Daphnia magna EOG090X0AQH, EOG090X0AQH

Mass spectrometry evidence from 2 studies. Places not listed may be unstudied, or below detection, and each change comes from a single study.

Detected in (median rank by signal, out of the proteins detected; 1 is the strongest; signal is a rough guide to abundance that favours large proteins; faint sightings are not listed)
- gut: rank 1400 of 5000 (1 study)
- whole body: rank 1600 of 4400 (1 study)
- whole organism: rank 1500 of 2300 (1 study)